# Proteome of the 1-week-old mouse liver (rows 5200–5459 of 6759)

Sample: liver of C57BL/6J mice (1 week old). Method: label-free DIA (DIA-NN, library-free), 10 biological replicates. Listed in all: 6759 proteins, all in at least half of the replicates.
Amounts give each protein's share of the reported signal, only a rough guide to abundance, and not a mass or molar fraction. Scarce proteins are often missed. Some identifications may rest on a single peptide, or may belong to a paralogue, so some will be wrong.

5200. Nrp1, Neuropilin-1 [P97333] [6.9 ppm]
5201. Tgoln1, Trans-Golgi network integral membrane protein 1 [Q62313] [6.9 ppm]
5202. Acbd6, Acyl-CoA-binding domain-containing protein 6 [Q9D061] [6.9 ppm]
5203. Cks2, Cyclin-dependent kinases regulatory subunit 2 [P56390] [6.8 ppm]
5204. Rab3ip, Rab-3A-interacting protein [Q68EF0] [6.8 ppm]
5205. Inppl1, Phosphatidylinositol 3,4,5-trisphosphate 5-phosphatase 2 [Q6P549] [6.8 ppm]
5206. Stk16, Serine/threonine-protein kinase 16 [O88697] [6.8 ppm]
5207. Rbm6, RNA-binding motif protein 6 [S4R1W5] [6.8 ppm]
5208. Riok3, Serine/threonine-protein kinase RIO3 [Q9DBU3] [6.8 ppm]
5209. Scaf11, SR-related CTD-associated factor 11 [E9PZM7] [6.8 ppm]
5210. Tpst2, Protein-tyrosine sulfotransferase 2 [O88856] [6.8 ppm]
5211. Prim2, DNA primase large subunit [P33610] [6.8 ppm]
5212. Tmem259, Membralin [Q8CIV2] [6.8 ppm]
5213. Focad, Focadhesin [A2AKG8] [6.8 ppm]
5214. Pyhin1, Pyrin and HIN domain-containing protein 1 [Q8BV49] [6.8 ppm]
5215. Lmcd1, LIM and cysteine-rich domains protein 1 [Q8VEE1] [6.8 ppm]
5216. Islr, Immunoglobulin superfamily containing leucine-rich repeat protein [Q6GU68] [6.8 ppm]
5217. Slc38a10, Solute carrier family 38 member 10 [Q5I012] [6.8 ppm]
5218. Llph, Protein LLP homolog [Q9D945] [6.8 ppm]
5219. Rsrc2, Arginine/serine-rich coiled-coil protein 2 [A2RTL5] [6.8 ppm]
5220. Lama4, Laminin subunit alpha-4 [P97927] [6.8 ppm]
5221. Vars2, Valine--tRNA ligase, mitochondrial [Q3U2A8] [6.8 ppm]
5222. Dph5, Diphthine methyl ester synthase [Q9CWQ0] [6.8 ppm]
5223. Ptprk, Receptor-type tyrosine-protein phosphatase kappa [P35822] [6.7 ppm]
5224. Gp1bb, Platelet glycoprotein Ib beta chain [P56400] [6.7 ppm]
5225. Exog, Nuclease EXOG, mitochondrial [Q8C163] [6.7 ppm]
5226. Trim21, E3 ubiquitin-protein ligase TRIM21 [Q62191] [6.7 ppm]
5227. Abcd1, ATP-binding cassette sub-family D member 1 [P48410] [6.7 ppm]
5228. Treml1, Trem-like transcript 1 protein [Q8K558] [6.7 ppm]
5229. Eral1, GTPase Era, mitochondrial [Q9CZU4] [6.7 ppm]
5230. Mfap4, Microfibril-associated glycoprotein 4 [Q9D1H9] [6.7 ppm]
5231. Atp7b, Copper-transporting ATPase 2 [Q64446] [6.7 ppm]
5232. Wfikkn2, WAP, Kazal, immunoglobulin, Kunitz and NTR domain-containing protein 2 [Q7TQN3] [6.7 ppm]
5233. Tyw1, S-adenosyl-L-methionine-dependent tRNA 4-demethylwyosine synthase TYW1 [Q8BJM7] [6.7 ppm]
5234. Znf22, Zinc finger protein 22 [Q9ERU3] [6.7 ppm]
5235. Sowahb, Ankyrin repeat domain-containing protein SOWAHB [Q8BZW2] [6.7 ppm]
5236. Prkci, Protein kinase C iota type [Q62074] [6.7 ppm]
5237. Msto1, Protein misato homolog 1 [Q2YDW2] [6.7 ppm]
5238. Usp34, Ubiquitin carboxyl-terminal hydrolase 34 [Q6ZQ93] [6.7 ppm]
5239. Tdrd7, Tudor domain-containing protein 7 [Q8K1H1] [6.6 ppm]
5240. Ppil2, RING-type E3 ubiquitin-protein ligase PPIL2 [Q9D787] [6.6 ppm]
5241. Swi5, DNA repair protein SWI5 homolog [Q8K3D3] [6.6 ppm]
5242. Epn2, Epsin-2 [Q8CHU3] [6.6 ppm]
5243. Slc39a11, Zinc transporter ZIP11 [Q8BWY7] [6.6 ppm]
5244. Spock2, Testican-2 [Q9ER58] [6.6 ppm]
5245. Nop10, H/ACA ribonucleoprotein complex subunit 3 [Q9CQS2] [6.6 ppm]
5246. Arhgap5, Rho GTPase-activating protein 5 [P97393] [6.6 ppm]
5247. Agpat5, 1-acyl-sn-glycerol-3-phosphate acyltransferase epsilon [Q9D1E8] [6.6 ppm]
5248. Sap30bp, SAP30-binding protein [Q02614] [6.6 ppm]
5249. C2cd2l, Phospholipid transfer protein C2CD2L [Q80X80] [6.6 ppm]
5250. Pbk, Lymphokine-activated killer T-cell-originated protein kinase [Q9JJ78] [6.6 ppm]
5251. Tubgcp3, Gamma-tubulin complex component 3 [P58854] [6.6 ppm]
5252. Tmem220, Transmembrane protein 220 [Q8BP07] [6.6 ppm]
5253. Pacs1, Phosphofurin acidic cluster sorting protein 1 [Q8K212] [6.6 ppm]
5254. Zftraf1, Zinc finger TRAF-type-containing protein 1 [P0DW87] [6.6 ppm]
5255. Med1, Mediator of RNA polymerase II transcription subunit 1 [Q925J9] [6.6 ppm]
5256. Slc43a2, Large neutral amino acids transporter small subunit 4 [Q8CGA3] [6.6 ppm]
5257. Max, Protein max [P28574] [6.6 ppm]
5258. Tcn2, Transcobalamin-2 [O88968] [6.6 ppm]
5259. Gtf3c5, General transcription factor 3C polypeptide 5 [Q8R2T8] [6.6 ppm]
5260. Ighg1, Ig gamma-1 chain C region, membrane-bound form [P01869] [6.6 ppm]
5261. Sh3d19, SH3 domain-containing protein 19 [Q91X43] [6.6 ppm]
5262. Tox4, TOX high mobility group box family member 4 [Q8BU11] [6.5 ppm]
5263. Hmcn1, Hemicentin-1 [D3YXG0] [6.5 ppm]
5264. Hbb-bh1, Hemoglobin subunit beta-H1 [P04444] [6.5 ppm]
5265. Prpf39, Pre-mRNA-processing factor 39 [Q8K2Z2] [6.5 ppm]
5266. Nrn1, Neuritin [Q8CFV4] [6.5 ppm]
5267. Igkv1-110, Immunoglobulin kappa variable 1-99 [A0A0B4J1I0] [6.5 ppm]
5268. Smad4, Mothers against decapentaplegic homolog 4 [P97471] [6.5 ppm]
5269. Slc11a2, Natural resistance-associated macrophage protein 2 [P49282] [6.5 ppm]
5270. Lsm1, U6 snRNA-associated Sm-like protein LSm1 [Q8VC85] [6.5 ppm]
5271. Utp18, U3 small nucleolar RNA-associated protein 18 homolog [Q5SSI6] [6.5 ppm]
5272. Mfsd3, Major facilitator superfamily domain-containing protein 3 [Q5U419] [6.5 ppm]
5273. Ube2j1, Ubiquitin-conjugating enzyme E2 J1 [Q9JJZ4] [6.5 ppm]
5274. Slc12a2, Solute carrier family 12 member 2 [P55012] [6.5 ppm]
5275. Armt1, Damage-control phosphatase ARMT1 [A6H630] [6.5 ppm]
5276. Mdc1, Mediator of DNA damage checkpoint protein 1 [Q5PSV9] [6.5 ppm]
5277. Mdn1, Midasin [A2ANY6] [6.5 ppm]
5278. Cgnl1, Cingulin-like protein 1 [Q6AW69] [6.5 ppm]
5279. Magi3, Membrane-associated guanylate kinase, WW and PDZ domain-containing protein 3 [Q9EQJ9] [6.5 ppm]
5280. Olfml2a, Olfactomedin-like protein 2A [Q8BHP7] [6.5 ppm]
5281. Ralgapb, Ral GTPase-activating protein subunit beta [Q8BQZ4] [6.5 ppm]
5282. Prrc2b, Protein PRRC2B [Q7TPM1] [6.5 ppm]
5283. Snta1, Alpha-1-syntrophin [Q61234] [6.5 ppm]
5284. Armc6, Armadillo repeat-containing protein 6 [Q8BNU0] [6.5 ppm]
5285. Nrm, Nurim [Q8VC65] [6.5 ppm]
5286. Nagpa, N-acetylglucosamine-1-phosphodiester alpha-N-acetylglucosaminidase [Q8BJ48] [6.4 ppm]
5287. C1rl, Complement C1r subcomponent-like protein [Q3UZ09] [6.4 ppm]
5288. Dyrk1a, Dual specificity tyrosine-phosphorylation-regulated kinase 1A [Q61214] [6.4 ppm]
5289. Arf1, ADP-ribosylation factor 1 [P84078] [6.4 ppm]
5290. Ddx27, Probable ATP-dependent RNA helicase DDX27 [Q921N6] [6.4 ppm]
5291. Fmnl1, Formin-like protein 1 [Q9JL26] [6.4 ppm]
5292. Stambp, STAM-binding protein [Q9CQ26] [6.4 ppm]
5293. Trmt6, tRNA (adenine(58)-N(1))-methyltransferase non-catalytic subunit TRM6 [Q8CE96] [6.4 ppm]
5294. Pabpc6, Polyadenylate-binding protein [Q9D4E6] [6.4 ppm]
5295. Tmprss6, Transmembrane protease serine 6 [Q9DBI0] [6.4 ppm]
5296. Bltp3b, Bridge-like lipid transfer protein family member 3B [A2RSJ4] [6.4 ppm]
5297. Micu1, Calcium uptake protein 1, mitochondrial [Q8VCX5] [6.4 ppm]
5298. Vipas39, Spermatogenesis-defective protein 39 homolog [Q8BGQ1] [6.4 ppm]
5299. Psmg4, Proteasome assembly chaperone 4 [P0C7N9] [6.4 ppm]
5300. Dym, Dymeclin [Q8CHY3] [6.4 ppm]
5301. Fgr, Tyrosine-protein kinase Fgr [P14234] [6.4 ppm]
5302. Mtss1, Protein MTSS 1 [Q8R1S4] [6.4 ppm]
5303. Ryr2, Ryanodine receptor 2 [E9Q401] [6.4 ppm]
5304. Slc25a32, Solute carrier family 25 member 32 [Q8BMG8] [6.4 ppm]
5305. Abi3, ABI gene family member 3 [Q8BYZ1] [6.4 ppm]
5306. Morc3, MORC family CW-type zinc finger protein 3 [F7BJB9] [6.4 ppm]
5307. Myo1f, Unconventional myosin-If [P70248] [6.4 ppm]
5308. Hnf1a, Hepatocyte nuclear factor 1-alpha [P22361] [6.4 ppm]
5309. Ddx54, ATP-dependent RNA helicase DDX54 [Q8K4L0] [6.4 ppm]
5310. Stat6, Signal transducer and transcription activator 6 [P52633] [6.4 ppm]
5311. Myo10, Unconventional myosin-X [F8VQB6] [6.4 ppm]
5312. Fars2, Phenylalanine--tRNA ligase, mitochondrial [Q99M01] [6.4 ppm]
5313. Sh3kbp1, SH3 domain-containing kinase-binding protein 1 [Q8R550] [6.3 ppm]
5314. Zfy2, Zinc finger Y-chromosomal protein 2 [P20662] [6.3 ppm]
5315. Crls1, Cardiolipin synthase (CMP-forming) [Q80ZM8] [6.3 ppm]
5316. Dock4, Dedicator of cytokinesis protein 4 [P59764] [6.3 ppm]
5317. Oma1, Metalloendopeptidase OMA1, mitochondrial [Q9D8H7] [6.3 ppm]
5318. Arhgap45, Rho GTPase-activating protein 45 [Q3TBD2] [6.3 ppm]
5319. Wdr36, WD repeat domain 36 [Q3TAQ9] [6.3 ppm]
5320. Map2k6, Dual specificity mitogen-activated protein kinase kinase 6 [P70236] [6.3 ppm]
5321. Dcaf1, DDB1- and CUL4-associated factor 1 [Q80TR8] [6.3 ppm]
5322. Wwc2, Protein WWC2 [Q6NXJ0] [6.3 ppm]
5323. Slc4a1ap, Solute carrier family 4 (anion exchanger), member 1, adaptor protein [E9PX68] [6.3 ppm]
5324. Ubr7, Putative E3 ubiquitin-protein ligase UBR7 [Q8BU04] [6.3 ppm]
5325. Fgl1, Fibrinogen-like protein 1 [Q71KU9] [6.3 ppm]
5326. Kdelr1, ER lumen protein-retaining receptor 1 [Q99JH8] [6.3 ppm]
5327. Dram2, DNA damage-regulated autophagy modulator protein 2 [Q9CR48] [6.3 ppm]
5328. Mtmr3, Phosphatidylinositol-3,5-bisphosphate 3-phosphatase MTMR3 [Q8K296] [6.3 ppm]
5329. Txnl4a, Thioredoxin-like protein 4A [P83877] [6.3 ppm]
5330. Fkbp7, Peptidyl-prolyl cis-trans isomerase FKBP7 [O54998] [6.3 ppm]
5331. Fastkd2, FAST kinase domain-containing protein 2, mitochondrial [Q922E6] [6.3 ppm]
5332. Pcp4l1, Purkinje cell protein 4-like protein 1 [Q6W8Q3] [6.3 ppm]
5333. Sh3pxd2b, SH3 and PX domain-containing protein 2B [A2AAY5] [6.3 ppm]
5334. Mlf2, Myeloid leukemia factor 2 [Q99KX1] [6.3 ppm]
5335. Cog8, Conserved oligomeric Golgi complex subunit 8 [Q9JJA2] [6.3 ppm]
5336. Arhgef10l, Rho guanine nucleotide exchange factor 10-like protein [A2AWP8] [6.3 ppm]
5337. Ubap1, Ubiquitin-associated protein 1 [Q8BH48] [6.3 ppm]
5338. Kiaa0319l, Dyslexia-associated protein KIAA0319-like protein [Q8K135] [6.3 ppm]
5339. Nudcd3, NudC domain-containing protein 3 [Q8R1N4] [6.2 ppm]
5340. Dpf2, Zinc finger protein ubi-d4 [Q61103] [6.2 ppm]
5341. Micu2, Calcium uptake protein 2, mitochondrial [Q8CD10] [6.2 ppm]
5342. Kcmf1, E3 ubiquitin-protein ligase KCMF1 [Q80UY2] [6.2 ppm]
5343. Ubl7, Ubiquitin-like protein 7 [Q91W67] [6.2 ppm]
5344. Morf4l1, Mortality factor 4-like protein 1 [P60762] [6.2 ppm]
5345. Pde6d, Retinal rod rhodopsin-sensitive cGMP 3',5'-cyclic phosphodiesterase subunit delta [O55057] [6.2 ppm]
5346. Mrpl33, Large ribosomal subunit protein bL33m [Q9CQP0] [6.2 ppm]
5347. Egf, Pro-epidermal growth factor [P01132] [6.2 ppm]
5348. Sdcbp, Syntenin-1 [O08992] [6.2 ppm]
5349. Daglb, Diacylglycerol lipase-beta [Q91WC9] [6.2 ppm]
5350. Nsa2, Ribosome biogenesis protein NSA2 homolog [Q9CR47] [6.2 ppm]
5351. Ankrd13a, Ankyrin repeat domain-containing protein 13A [Q80UP5] [6.2 ppm]
5352. Spats2, Spermatogenesis-associated serine-rich protein 2 [Q8K1N4] [6.2 ppm]
5353. Hook1, Protein Hook homolog 1 [Q8BIL5] [6.2 ppm]
5354. Tmed3, Transmembrane emp24 domain-containing protein 3 [Q78IS1] [6.2 ppm]
5355. Grin3a, Glutamate receptor ionotropic, NMDA 3A [A2AIR5] [6.2 ppm]
5356. Rassf2, Ras association domain-containing protein 2 [Q8BMS9] [6.2 ppm]
5357. Tmem41b, Transmembrane protein 41B [Q8K1A5] [6.2 ppm]
5358. Lpin2, Phosphatidate phosphatase LPIN2 [Q99PI5] [6.2 ppm]
5359. Mrc2, C-type mannose receptor 2 [Q64449] [6.2 ppm]
5360. Ifit1, Antiviral innate immune response effector IFIT1 [Q64282] [6.2 ppm]
5361. Mars2, Methionine--tRNA ligase, mitochondrial [Q499X9] [6.2 ppm]
5362. Ocrl, Inositol polyphosphate 5-phosphatase OCRL [Q6NVF0] [6.2 ppm]
5363. Elp4, Elongator complex protein 4 [Q9ER73] [6.2 ppm]
5364. Cox19, Cytochrome c oxidase assembly protein COX19 [Q8K0C8] [6.2 ppm]
5365. Sting1, Stimulator of interferon genes protein [Q3TBT3] [6.2 ppm]
5366. Znf512, Zinc finger protein 512 [Q69Z99] [6.1 ppm]
5367. Slc9a6, Sodium/hydrogen exchanger 6 [A1L3P4] [6.1 ppm]
5368. Ypel5, Protein yippee-like 5 [P62700] [6.1 ppm]
5369. Lbp, Lipopolysaccharide-binding protein [Q61805] [6.1 ppm]
5370. Grk6, G protein-coupled receptor kinase 6 [O70293] [6.1 ppm]
5371. Eif4ebp1, Eukaryotic translation initiation factor 4E-binding protein 1 [Q60876] [6.1 ppm]
5372. Mical1, [F-actin]-monooxygenase MICAL1 [Q8VDP3] [6.1 ppm]
5373. Xiap, E3 ubiquitin-protein ligase XIAP [Q60989] [6.1 ppm]
5374. Nfxl1, Nuclear transcription factor, X-box-binding-like 1 [E9Q8I7] [6.1 ppm]
5375. Efr3a, Protein EFR3 homolog A [Q8BG67] [6.1 ppm]
5376. Ints6, Integrator complex subunit 6 [Q6PCM2] [6.1 ppm]
5377. Dcst1, E3 ubiquitin-protein ligase DCST1 [Q059Y8] [6.1 ppm]
5378. Gdap2, Ganglioside-induced differentiation-associated protein 2 [Q9DBL2] [6.1 ppm]
5379. Dst, Dystonin [Q91ZU6] [6.1 ppm]
5380. Jak3, Tyrosine-protein kinase JAK3 [Q62137] [6.1 ppm]
5381. Mlxipl, Carbohydrate-responsive element-binding protein [Q99MZ3] [6.1 ppm]
5382. Pdzd8, PDZ domain-containing protein 8 [B9EJ80] [6.1 ppm]
5383. Farp2, FERM, ARHGEF and pleckstrin domain-containing protein 2 [Q91VS8] [6.1 ppm]
5384. Paxbp1, PAX3- and PAX7-binding protein 1 [P58501] [6.1 ppm]
5385. Ttc4, Tetratricopeptide repeat protein 4 [Q8R3H9] [6.1 ppm]
5386. Maged1, Melanoma-associated antigen D1 [Q9QYH6] [6.1 ppm]
5387. Smg8, Nonsense-mediated mRNA decay factor SMG8 [Q8VE18] [6.1 ppm]
5388. Tigar, Fructose-2,6-bisphosphatase TIGAR [Q8BZA9] [6 ppm]
5389. Kctd12b, Potassium channel tetramerisation domain-containing 12b [Q8C7J6] [6 ppm]
5390. Chd2, Chromodomain-helicase-DNA-binding protein 2 [E9PZM4] [6 ppm]
5391. Taf9, Transcription initiation factor TFIID subunit 9 [Q8VI33] [6 ppm]
5392. Parp4, Protein mono-ADP-ribosyltransferase PARP4 [E9PYK3] [6 ppm]
5393. Synrg, Synergin gamma [Q5SV85] [6 ppm]
5394. Cdkal1, Threonylcarbamoyladenosine tRNA methylthiotransferase [Q91WE6] [6 ppm]
5395. Lifr, Leukemia inhibitory factor receptor [P42703] [6 ppm]
5396. Ube2o, (E3-independent) E2 ubiquitin-conjugating enzyme UBE2O [Q6ZPJ3] [6 ppm]
5397. Asap1, Arf-GAP with SH3 domain, ANK repeat and PH domain-containing protein 1 [Q9QWY8] [6 ppm]
5398. Cep170, Centrosomal protein of 170 kDa [Q6A065] [6 ppm]
5399. Cfap65, Cilia- and flagella-associated protein 65 [Q3V0B4] [6 ppm]
5400. Fam20b, Glycosaminoglycan xylosylkinase [Q8VCS3] [6 ppm]
5401. Nacc1, Nucleus accumbens-associated protein 1 [Q7TSZ8] [6 ppm]
5402. Armcx3, Armadillo repeat-containing X-linked protein 3 [Q8BHS6] [6 ppm]
5403. Ikbkg, NF-kappa-B essential modulator [O88522] [6 ppm]
5404. Malsu1, Mitochondrial assembly of ribosomal large subunit protein 1 [Q9CWV0] [6 ppm]
5405. Psmd10, 26S proteasome non-ATPase regulatory subunit 10 [Q9Z2X2] [6 ppm]
5406. Nrbp2, Nuclear receptor-binding protein 2 [Q91V36] [6 ppm]
5407. Nde1, Nuclear distribution protein nudE homolog 1 [Q9CZA6] [6 ppm]
5408. Gimd1, GTPase IMAP family member GIMD1 [E9PW74] [6 ppm]
5409. Nop9, Nucleolar protein 9 [Q8BMC4] [6 ppm]
5410. Bod1l, Biorientation of chromosomes in cell division protein 1-like 1 [E9Q6J5] [6 ppm]
5411. Cttnbp2nl, CTTNBP2 N-terminal-like protein [Q99LJ0] [5.9 ppm]
5412. Rbm28, RNA-binding protein 28 [Q8CGC6] [5.9 ppm]
5413. Cars2, Probable cysteine--tRNA ligase, mitochondrial [Q8BYM8] [5.9 ppm]
5414. Sim1, Single-minded homolog 1 [Q61045] [5.9 ppm]
5415. Met, Hepatocyte growth factor receptor [P16056] [5.9 ppm]
5416. Tbc1d10b, TBC1 domain family member 10B [Q8BHL3] [5.9 ppm]
5417. Cetn2, Centrin-2 [Q9R1K9] [5.9 ppm]
5418. Sgk2, Serine/threonine-protein kinase Sgk2 [Q9QZS5] [5.9 ppm]
5419. Rprd2, Regulation of nuclear pre-mRNA domain-containing protein 2 [Q6NXI6] [5.9 ppm]
5420. Gbp3, Guanylate-binding protein 3 [Q61107] [5.9 ppm]
5421. Arl5a, ADP-ribosylation factor-like protein 5A [Q80ZU0] [5.9 ppm]
5422. Msrb1, Methionine-R-sulfoxide reductase B1 [Q9JLC3] [5.9 ppm]
5423. Alox12, Polyunsaturated fatty acid lipoxygenase ALOX12 [P39655] [5.9 ppm]
5424. Nelfe, Negative elongation factor E [P19426] [5.9 ppm]
5425. Ahcyl2, Putative adenosylhomocysteinase 3 [Q68FL4] [5.9 ppm]
5426. Aven, Cell death regulator Aven [Q9D9K3] [5.9 ppm]
5427. Tmem176b, Transmembrane protein 176B [Q9R1Q6] [5.9 ppm]
5428. Fam177a1, Protein FAM177A1 [Q8BR63] [5.9 ppm]
5429. Mettl3, N(6)-adenosine-methyltransferase catalytic subunit METTL3 [Q8C3P7] [5.9 ppm]
5430. Cenpe, Centromere-associated protein E [Q6RT24] [5.9 ppm]
5431. Apaf1, Apoptotic protease-activating factor 1 [O88879] [5.8 ppm]
5432. mt-Nd2, NADH-ubiquinone oxidoreductase chain 2 [P03893] [5.8 ppm]
5433. Ubr3, E3 ubiquitin-protein ligase UBR3 [Q5U430] [5.8 ppm]
5434. Map4k5, Mitogen-activated protein kinase kinase kinase kinase 5 [Q8BPM2] [5.8 ppm]
5435. Gfra1, GDNF family receptor alpha-1 [P97785] [5.8 ppm]
5436. Cd300lg, CMRF35-like molecule 9 [Q1ERP8] [5.8 ppm]
5437. Miga2, Mitoguardin 2 [Q8BK03] [5.8 ppm]
5438. Gtf3c3, General transcription factor IIIC, polypeptide 3 [Q3TMP1] [5.8 ppm]
5439. Polr2l, DNA-directed RNA polymerases I, II, and III subunit RPABC5 [P62876] [5.8 ppm]
5440. Pik3cb, Phosphatidylinositol 4,5-bisphosphate 3-kinase catalytic subunit beta isoform [Q8BTI9] [5.8 ppm]
5441. Tbl3, Transducin beta-like protein 3 [Q8C4J7] [5.8 ppm]
5442. Parg, Poly(ADP-ribose) glycohydrolase [O88622] [5.8 ppm]
5443. Mgat5, Alpha-1,6-mannosylglycoprotein 6-beta-N-acetylglucosaminyltransferase A [Q8R4G6] [5.8 ppm]
5444. Cobl, Protein cordon-bleu [Q5NBX1] [5.8 ppm]
5445. Adck5, Uncharacterized aarF domain-containing protein kinase 5 [Q80V03] [5.8 ppm]
5446. Lpxn, Leupaxin [Q99N69] [5.8 ppm]
5447. Acan, Aggrecan core protein [Q61282] [5.8 ppm]
5448. Angptl3, Angiopoietin-related protein 3 [Q9R182] [5.8 ppm]
5449. Prim1, DNA primase small subunit [P20664] [5.8 ppm]
5450. Gpc6, Glypican-6 [Q9R087] [5.8 ppm]
5451. Kifc1, Kinesin-like protein KIFC1 [Q9QWT9] [5.8 ppm]
5452. C8b, Complement component C8 beta chain [Q8BH35] [5.8 ppm]
5453. Lox, Protein-lysine 6-oxidase [P28301] [5.8 ppm]
5454. Tjp3, Tight junction protein ZO-3 [Q9QXY1] [5.8 ppm]
5455. Cyct, Cytochrome c, testis-specific [P00015] [5.8 ppm]
5456. Q9D937, Uncharacterized protein C11orf98 homolog [5.7 ppm]
5457. Mtg1, Mitochondrial ribosome-associated GTPase 1 [Q8R2R6] [5.7 ppm]
5458. Tmem260, Protein O-mannosyl-transferase TMEM260 [Q8BMD6] [5.7 ppm]
5459. Glis2, Zinc finger protein GLIS2 [Q8VDL9] [5.7 ppm]